# Small ribosomal subunit protein uS4 (RPS9) in Felis catus [M3WJZ7]

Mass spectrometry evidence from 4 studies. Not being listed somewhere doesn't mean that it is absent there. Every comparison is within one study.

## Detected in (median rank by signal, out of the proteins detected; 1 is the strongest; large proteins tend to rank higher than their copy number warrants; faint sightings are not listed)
- adipose tissue [no. 130 of 350 (1 study)]
- connective tissue [no. 380 of 1800 (1 study)]
- oocytes [no. 560 of 3200 (1 study)]
- blood serum [no. 430 of 1600 (1 study)]
- skeletal muscle [no. 520 of 2100 (1 study)]
- renal medulla [no. 590 of 2400 (1 study)]
- renal cortex [no. 680 of 2600 (1 study)]